Drosophila melanogaster piwi, Protein piwi

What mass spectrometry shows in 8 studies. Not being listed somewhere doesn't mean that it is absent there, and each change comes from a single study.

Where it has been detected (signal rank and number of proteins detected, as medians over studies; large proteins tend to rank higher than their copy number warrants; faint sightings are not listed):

- preblastoderm embryo extract  no. 1600 of 2500 (1 study)
- whole body  no. 1900 of 3100 (1 study)

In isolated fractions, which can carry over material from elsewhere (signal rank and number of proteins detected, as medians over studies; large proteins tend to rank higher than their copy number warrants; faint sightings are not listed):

- ovarian somatic cells, chromatin  no. 28 of 690 (1 study)
- embryo, nucleus  no. 390 of 3600 (1 study)

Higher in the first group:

- POLγ exonuclease-deficient mtDNA mutator vs tamas wild-type control, in fat body of third instar Drosophila melanogaster larvae: 2.1× (n=4)

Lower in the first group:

- Piwi knockdown vs EGFP control knockdown, in chromatin-enriched fraction of Drosophila ovarian somatic cells (OSCs): quantified only in EGFP control (n=3)

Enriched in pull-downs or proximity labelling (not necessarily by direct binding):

- Shu-FLAG pull-down vs luciferase-FLAG pull-down, in anti-FLAG pull-downs from Drosophila melanogaster OSCs expressing Shu-FLAG vs anti-FLAG pull-downs from Drosophila melanogaster OSCs expressing luciferase-FLAG: 22× (n=3)
- UV crosslinked vs non-crosslinked, in oligo-dT polyA+ RNA pull-downs from Drosophila S2 cells: 18× (n=3)
- formaldehyde crosslinked vs non-crosslinked, in oligo-dT polyA+ RNA pull-downs from Drosophila S2 cells: 11× (n=3)

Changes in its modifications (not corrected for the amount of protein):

- K171 SUMOylation (diGly remnant on lysine) (Q9VKM1): 6xHis-SUMO-TR pull-down vs wild-type control pull-down, in ovaries of adult Drosophila melanogaster, Ni-affinity purified and K-GG enriched: quantified only in His-SUMO (n=3)